Title: PA5052 – SPOR domain-containing protein, Pseudomonas aeruginosa [Q9HUC7]

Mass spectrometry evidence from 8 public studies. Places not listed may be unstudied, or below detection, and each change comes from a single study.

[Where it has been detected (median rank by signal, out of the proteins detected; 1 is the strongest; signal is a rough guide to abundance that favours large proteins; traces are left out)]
cultured cells (Pseudomonas aeruginosa with Pseudomonas phage WCHPA-P1)  rank 820 of 3400 (1 study)
cultured cells (Pseudomonas aeruginosa with Pseudomonas phage phiKZ)  rank 1000 of 3000 (2 studies, 850 to 1200)
cultured cells  rank 1300 of 3500 (6 studies, 820 to 2400)
intracellular in epithelial cells (Pseudomonas aeruginosa with Homo sapiens)  rank 2800 of 4200 (1 study)

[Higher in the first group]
Pseudomonas aeruginosa clinical isolate LESB58 grown in cation-adjusted Mueller-Hinton broth | carbenicillin (4 h) vs untreated 4 h control | 1.8× (n=4)